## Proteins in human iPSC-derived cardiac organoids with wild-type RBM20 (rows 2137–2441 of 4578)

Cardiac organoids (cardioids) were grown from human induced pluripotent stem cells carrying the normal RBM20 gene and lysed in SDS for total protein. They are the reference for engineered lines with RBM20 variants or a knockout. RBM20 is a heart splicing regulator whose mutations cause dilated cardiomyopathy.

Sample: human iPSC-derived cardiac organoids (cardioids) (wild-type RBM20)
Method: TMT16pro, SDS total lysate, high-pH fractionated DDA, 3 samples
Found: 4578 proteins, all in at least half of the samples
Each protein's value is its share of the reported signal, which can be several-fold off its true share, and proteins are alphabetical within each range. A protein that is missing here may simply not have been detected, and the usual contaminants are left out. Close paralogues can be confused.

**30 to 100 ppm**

| Gene | Description |
| --- | --- |
| ACAA1 | 3-ketoacyl-CoA thiolase, peroxisomal |
| ACAP2 | Arf-GAP with coiled-coil, ANK repeat and PH domain-containing protein 2 |
| ACAT2 | Acetyl-CoA acetyltransferase, cytosolic |
| ACSF3 | Malonate--CoA ligase ACSF3, mitochondrial |
| ACTR10 | Actin-related protein 10 |
| ADGRL2 | Adhesion G protein-coupled receptor L2 |
| AGPAT3 | 1-acyl-sn-glycerol-3-phosphate acyltransferase gamma |
| AIG1 | Androgen-induced gene 1 protein |
| AKAP13 | A-kinase anchor protein 13 |
| ALDH16A1 | Aldehyde dehydrogenase family 16 member A1 |
| AP2A2 | AP-2 complex subunit alpha-2 |
| AP3S1 | AP-3 complex subunit sigma-1 |
| APEH | Acylamino-acid-releasing enzyme |
| AQR | RNA helicase aquarius |
| ARFGAP1 | ADP-ribosylation factor GTPase-activating protein 1 |
| ARHGAP17 | Rho GTPase-activating protein 17 |
| ARHGAP35 | Rho GTPase-activating protein 35 |
| ARHGAP5 | Rho GTPase-activating protein 5 |
| ARID1B | AT-rich interactive domain-containing protein 1B |
| ARIH1 | E3 ubiquitin-protein ligase ARIH1 |
| ARPC5 | Actin-related protein 2/3 complex subunit 5 |
| ASL | Argininosuccinate lyase |
| ATAD2 | ATPase family AAA domain-containing protein 2 |
| ATP5MF | ATP synthase F(0) complex subunit f, mitochondrial |
| ATP5MK | ATP synthase F(0) complex subunit k, mitochondrial |
| ATP8A1 | Phospholipid-transporting ATPase IA |
| ATXN2L | Ataxin-2-like protein |
| BCKDHB | 2-oxoisovalerate dehydrogenase subunit beta, mitochondrial |
| BCKDK | Branched-chain alpha-ketoacid dehydrogenase kinase |
| BMS1 | Ribosome biogenesis protein BMS1 homolog |
| BST2 | Bone marrow stromal antigen 2 |
| BTF3L4 | Transcription factor BTF3 homolog 4 |
| C19orf53 | Leydig cell tumor 10 kDa protein homolog |
| CARS1 | Cysteine--tRNA ligase, cytoplasmic |
| CAVIN3 | Caveolae-associated protein 3 |
| CBS | Cystathionine beta-synthase |
| CBX3 | Chromobox protein homolog 3 |
| CC2D1A | Coiled-coil and C2 domain-containing protein 1A |
| CCDC22 | Coiled-coil domain-containing protein 22 |
| CDC27 | Cell division cycle protein 27 homolog |
| CDH1 | Cadherin-1 |
| CDH13 | Cadherin-13 |
| CDS2 | Phosphatidate cytidylyltransferase 2 |
| CEBPZ | CCAAT/enhancer-binding protein zeta |
| CELF1 | CUGBP Elav-like family member 1 |
| CFAP20 | Cilia- and flagella-associated protein 20 |
| CHMP1A | Charged multivesicular body protein 1a |
| CMTR1 | Cap-specific mRNA (nucleoside-2'-O-)-methyltransferase 1 |
| COG8 | Conserved oligomeric Golgi complex subunit 8 |
| COL2A1 | Collagen alpha-1(II) chain |
| COMMD7 | COMM domain-containing protein 7 |
| COQ8B | Atypical kinase COQ8B, mitochondrial |
| CREB1 | Cyclic AMP-responsive element-binding protein 1 |
| CRMP1 | Dihydropyrimidinase-related protein 1 |
| CTNNBL1 | Beta-catenin-like protein 1 |
| CUL4A | Cullin-4A |
| CWC22 | Pre-mRNA-splicing factor CWC22 homolog |
| CYC1 | Cytochrome c1, heme protein, mitochondrial |
| DAAM1 | Disheveled-associated activator of morphogenesis 1 |
| DARS2 | Aspartate--tRNA ligase, mitochondrial |
| DCTN4 | Dynactin subunit 4 |
| DDX20 | Probable ATP-dependent RNA helicase DDX20 |
| DDX56 | Probable ATP-dependent RNA helicase DDX56 |
| DECR2 | Peroxisomal 2,4-dienoyl-CoA reductase [(3E)-enoyl-CoA-producing] |
| DENR | Density-regulated protein |
| DERL1 | Derlin-1 |
| DIAPH2 | Protein diaphanous homolog 2 |
| DLG1 | Disks large homolog 1 |
| DNAJC30 | DnaJ homolog subfamily C member 30, mitochondrial |
| DPF3 | Zinc finger protein DPF3 |
| ECI2 | Enoyl-CoA delta isomerase 2 |
| EDIL3 | EGF-like repeat and discoidin I-like domain-containing protein 3 |
| EHD2 | EH domain-containing protein 2 |
| EIF4G3 | Eukaryotic translation initiation factor 4 gamma 3 |
| ELAPOR2 | Endosome/lysosome-associated apoptosis and autophagy regulator family member 2 |
| ELP1 | Elongator complex protein 1 |
| EMC3 | ER membrane protein complex subunit 3 |
| EMC6 | ER membrane protein complex subunit 6 |
| ENTPD5 | Nucleoside diphosphate phosphatase ENTPD5 |
| EXOSC8 | Exosome complex component RRP43 |
| FABP5 | Fatty acid-binding protein 5 |
| FAM114A1 | Protein NOXP20 |
| FAT4 | Protocadherin Fat 4 |
| FCGBP | IgGFc-binding protein |
| FHOD1 | FH1/FH2 domain-containing protein 1 |
| FNBP1L | Formin-binding protein 1-like |
| FTL | Ferritin light chain |
| FTSJ3 | pre-rRNA 2'-O-ribose RNA methyltransferase FTSJ3 |
| FUBP1 | Far upstream element-binding protein 1 |
| FYTTD1 | UAP56-interacting factor |
| G3BP1 | Ras GTPase-activating protein-binding protein 1 |
| GALM | Galactose mutarotase |
| GAS6 | Growth arrest-specific protein 6 |
| GCDH | Glutaryl-CoA dehydrogenase, mitochondrial |
| GFM1 | Elongation factor G, mitochondrial |
| GGH | Gamma-glutamyl hydrolase |
| GLRX3 | Glutaredoxin-3 |
| GMDS | GDP-mannose 4,6 dehydratase |
| GNPDA1 | Glucosamine-6-phosphate deaminase 1 |
| GOLM1 | Golgi membrane protein 1 |
| GSK3B | Glycogen synthase kinase-3 beta |
| GSTA1 | Glutathione S-transferase A1 |
| GSTM3 | Glutathione S-transferase Mu 3 |
| GSTO1 | Glutathione S-transferase omega-1 |
| GTF3C1 | General transcription factor 3C polypeptide 1 |
| GYG1 | Glycogenin-1 |
| H3-7 | Histone H3-7 |
| HCFC1 | Host cell factor 1 |
| HDAC6 | Protein deacetylase HDAC6 |
| HMGB3 | High mobility group protein B3 |
| HMOX2 | Heme oxygenase 2 |
| HNMT | Histamine N-methyltransferase |
| HSPA12A | Heat shock 70 kDa protein 12A |
| HTATIP2 | Protein HTATIP2 |
| IDE | Insulin-degrading enzyme |
| INTS13 | Integrator complex subunit 13 |
| INTS4 | Integrator complex subunit 4 |
| ITM2B | Integral membrane protein 2B |
| ITPR2 | Inositol 1,4,5-trisphosphate-gated calcium channel ITPR2 |
| JPH2 | Junctophilin-2 |
| KPNA1 | Importin subunit alpha-5 |
| KRR1 | KRR1 small subunit processome component homolog |
| KRT20 | Keratin, type I cytoskeletal 20 |
| L2HGDH | L-2-hydroxyglutarate dehydrogenase, mitochondrial |
| LAMTOR4 | Ragulator complex protein LAMTOR4 |
| LARP7 | La-related protein 7 |
| LEFTY1 | Left-right determination factor 1 |
| LEMD3 | Inner nuclear membrane protein Man1 |
| LGALS1 | Galectin-1 |
| LIMS2 | LIM and senescent cell antigen-like-containing domain protein 2 |
| LTBP1 | Latent-transforming growth factor beta-binding protein 1 |
| MAP3K20 | Mitogen-activated protein kinase kinase kinase 20 |
| MARK2 | Serine/threonine-protein kinase MARK2 |
| MCM4 | DNA replication licensing factor MCM4 |
| MCM5 | DNA replication licensing factor MCM5 |
| MED1 | Mediator of RNA polymerase II transcription subunit 1 |
| MMP23B | Matrix metalloproteinase-23 |
| MORC2 | ATPase MORC2 |
| MRE11 | Double-strand break repair protein MRE11 |
| MRPL37 | Large ribosomal subunit protein mL37 |
| MRPL38 | Large ribosomal subunit protein mL38 |
| MRPL55 | Large ribosomal subunit protein mL55 |
| MRPS28 | Small ribosomal subunit protein bS1m |
| MRPS34 | Small ribosomal subunit protein mS34 |
| MRRF | Ribosome-recycling factor, mitochondrial |
| MRTO4 | mRNA turnover protein 4 homolog |
| MTFP1 | Mitochondrial fission process protein 1 |
| MYEF2 | Myelin expression factor 2 |
| MYH4 | Myosin-4 |
| NAGK | N-acetyl-D-glucosamine kinase |
| NAT14 | Probable N-acetyltransferase 14 |
| NAV1 | Neuron navigator 1 |
| NCDN | Neurochondrin |
| NCEH1 | Neutral cholesterol ester hydrolase 1 |
| NDRG2 | Protein NDRG2 |
| NDUFB3 | NADH dehydrogenase [ubiquinone] 1 beta subcomplex subunit 3 |
| NDUFB6 | NADH dehydrogenase [ubiquinone] 1 beta subcomplex subunit 6 |
| NEDD4L | E3 ubiquitin-protein ligase NEDD4-like |
| NFS1 | Cysteine desulfurase |
| NHLRC2 | NHL repeat-containing protein 2 |
| NHP2 | H/ACA ribonucleoprotein complex subunit 2 |
| NIFK | MKI67 FHA domain-interacting nucleolar phosphoprotein |
| NKX2-5 | Homeobox protein Nkx-2.5 |
| NLRX1 | NLR family member X1 |
| NMT1 | Glycylpeptide N-tetradecanoyltransferase 1 |
| NOTCH3 | Neurogenic locus notch homolog protein 3 |
| NPNT | Nephronectin |
| NSD2 | Histone-lysine N-methyltransferase NSD2 |
| NSFL1C | NSFL1 cofactor p47 |
| NUMB | Protein numb homolog |
| NUP188 | Nucleoporin NUP188 |
| NUP88 | Nuclear pore complex protein Nup88 |
| OGFOD3 | 2-oxoglutarate and iron-dependent oxygenase domain-containing protein 3 |
| OLFML1 | Olfactomedin-like protein 1 |
| OPLAH | 5-oxoprolinase |
| P2RX4 | P2X purinoceptor 4 |
| PALM2AKAP2 | PALM2-AKAP2 fusion protein |
| PALS2 | Protein PALS2 |
| PAMR1 | Inactive serine protease PAMR1 |
| PARN | Poly(A)-specific ribonuclease PARN |
| PCDHGB6 | Protocadherin gamma-B6 |
| PDCD10 | Programmed cell death protein 10 |
| PDGFRL | Platelet-derived growth factor receptor-like protein |
| PDK3 | [Pyruvate dehydrogenase (acetyl-transferring)] kinase isozyme 3, mitochondrial |
| PDXDC1 | Pyridoxal-dependent decarboxylase domain-containing protein 1 |
| PEPD | Xaa-Pro dipeptidase |
| PHF5A | PHD finger-like domain-containing protein 5A |
| PITPNB | Phosphatidylinositol transfer protein beta isoform |
| PKN2 | Serine/threonine-protein kinase N2 |
| PMVK | Phosphomevalonate kinase |
| PNKP | Bifunctional polynucleotide phosphatase/kinase |
| PNPLA6 | Patatin-like phospholipase domain-containing protein 6 |
| POLB | DNA polymerase beta |
| POLD1 | DNA polymerase delta catalytic subunit |
| POLDIP3 | Polymerase delta-interacting protein 3 |
| PPA2 | Inorganic pyrophosphatase 2, mitochondrial |
| PPIG | Peptidyl-prolyl cis-trans isomerase G |
| PPM1B | Protein phosphatase 1B |
| PPP1R12B | Protein phosphatase 1 regulatory subunit 12B |
| PPP2R5E | Serine/threonine-protein phosphatase 2A 56 kDa regulatory subunit epsilon isoform |
| PPP6C | Serine/threonine-protein phosphatase 6 catalytic subunit |
| PRDX6 | Peroxiredoxin-6 |
| PRKCA | Protein kinase C alpha type |
| PRKG1 | cGMP-dependent protein kinase 1 |
| PRPF38B | Pre-mRNA-splicing factor 38B |
| PSMA5 | Proteasome subunit alpha type-5 |
| PSMB3 | Proteasome subunit beta type-3 |
| PSME3 | Proteasome activator complex subunit 3 |
| PTDSS1 | Phosphatidylserine synthase 1 |
| PTGS1 | Prostaglandin G/H synthase 1 |
| PTPN2 | Tyrosine-protein phosphatase non-receptor type 2 |
| QPCTL | Glutaminyl-peptide cyclotransferase-like protein |
| QPRT | Nicotinate-nucleotide pyrophosphorylase [carboxylating] |
| RAB27A | Ras-related protein Rab-27A |
| RAB32 | Ras-related protein Rab-32 |
| RANBP1 | Ran-specific GTPase-activating protein |
| RBM20 | RNA-binding protein 20 |
| RBM5 | RNA-binding protein 5 |
| RBM6 | RNA-binding protein 6 |
| RCOR3 | REST corepressor 3 |
| REEP6 | Receptor expression-enhancing protein 6 |
| RFC4 | Replication factor C subunit 4 |
| RFTN1 | Raftlin |
| RMND1 | Required for meiotic nuclear division protein 1 homolog |
| ROR1 | Inactive tyrosine-protein kinase transmembrane receptor ROR1 |
| RP2 | Protein XRP2 |
| RPAP3 | RNA polymerase II-associated protein 3 |
| RPS26 | Small ribosomal subunit protein eS26 |
| RPS28 | Small ribosomal subunit protein eS28 |
| RRP15 | RRP15-like protein |
| SARS2 | Serine--tRNA ligase, mitochondrial |
| SCRIB | Protein scribble homolog |
| SDF2 | Stromal cell-derived factor 2 |
| SEC24B | Protein transport protein Sec24B |
| SEPTIN5 | Septin-5 |
| SERPINB1 | Leukocyte elastase inhibitor |
| SFSWAP | Splicing factor, suppressor of white-apricot homolog |
| SH3PXD2B | SH3 and PX domain-containing protein 2B |
| SIL1 | Nucleotide exchange factor SIL1 |
| SKIC2 | Superkiller complex protein 2 |
| SKIC8 | Superkiller complex protein 8 |
| SLC16A7 | Monocarboxylate transporter 2 |
| SLC25A25 | Mitochondrial adenyl nucleotide antiporter SLC25A25 |
| SLC30A9 | Proton-coupled zinc antiporter SLC30A9, mitochondrial |
| SMARCA2 | SWI/SNF-related matrix-associated actin-dependent regulator of chromatin subfamily A member 2 |
| SMARCB1 | SWI/SNF-related matrix-associated actin-dependent regulator of chromatin subfamily B member 1 |
| SMARCE1 | SWI/SNF-related matrix-associated actin-dependent regulator of chromatin subfamily E member 1 |
| SNTA1 | Alpha-1-syntrophin |
| SNTB2 | Beta-2-syntrophin |
| SNX3 | Sorting nexin-3 |
| SOAT1 | Sterol O-acyltransferase 1 |
| SORCS2 | VPS10 domain-containing receptor SorCS2 |
| SPEN | Msx2-interacting protein |
| SPPL2A | Signal peptide peptidase-like 2A |
| SPRYD4 | SPRY domain-containing protein 4 |
| SPTLC2 | Serine palmitoyltransferase 2 |
| SRBD1 | S1 RNA-binding domain-containing protein 1 |
| STAB1 | Stabilin-1 |
| STAU2 | Double-stranded RNA-binding protein Staufen homolog 2 |
| STING1 | Stimulator of interferon genes protein |
| STK38L | Serine/threonine-protein kinase 38-like |
| STRN | Striatin |
| STS | Steryl-sulfatase |
| STXBP2 | Syntaxin-binding protein 2 |
| SUPV3L1 | ATP-dependent RNA helicase SUPV3L1, mitochondrial |
| SYNPO2L | Synaptopodin 2-like protein |
| SYPL1 | Synaptophysin-like protein 1 |
| TAOK2 | Serine/threonine-protein kinase TAO2 |
| TBCB | Tubulin-folding cofactor B |
| TCF25 | Ribosome quality control complex subunit TCF25 |
| TENM4 | Teneurin-4 |
| THSD7A | Thrombospondin type-1 domain-containing protein 7A |
| TLCD3A | TLC domain-containing protein 3A |
| TMED3 | Transmembrane emp24 domain-containing protein 3 |
| TMED5 | Transmembrane emp24 domain-containing protein 5 |
| TMEM163 | Transmembrane protein 163 |
| TMEM63B | Mechanosensitive cation channel TMEM63B |
| TMEM87A | Transmembrane protein 87A |
| TMLHE | Trimethyllysine dioxygenase, mitochondrial |
| TPBG | Trophoblast glycoprotein |
| TRAPPC12 | Trafficking protein particle complex subunit 12 |
| TRDN | Triadin |
| TRIM26 | Tripartite motif-containing protein 26 |
| TRIP12 | E3 ubiquitin-protein ligase TRIP12 |
| TTC17 | Tetratricopeptide repeat protein 17 |
| TUBG1 | Tubulin gamma-1 chain |
| UBA3 | NEDD8-activating enzyme E1 catalytic subunit |
| UBA5 | Ubiquitin-like modifier-activating enzyme 5 |
| UBE2Q1 | Ubiquitin-conjugating enzyme E2 Q1 |
| UMPS | Uridine 5'-monophosphate synthase |
| UPF2 | Regulator of nonsense transcripts 2 |
| VIRMA | Protein virilizer homolog |
| VKORC1L1 | Vitamin K epoxide reductase complex subunit 1-like protein 1 |
| VPS29 | Vacuolar protein sorting-associated protein 29 |
| VPS39 | Vam6/Vps39-like protein |
| VPS50 | Syndetin |
| WASF2 | Actin-binding protein WASF2 |
| WASHC4 | WASH complex subunit 4 |
| WDR33 | pre-mRNA 3' end processing protein WDR33 |
| WDR75 | WD repeat-containing protein 75 |
| XPO4 | Exportin-4 |
| YARS2 | Tyrosine--tRNA ligase, mitochondrial |
| YTHDF3 | YTH domain-containing family protein 3 |
| ZCCHC3 | Zinc finger CCHC domain-containing protein 3 |
| ZNF143 | Zinc finger protein 143 |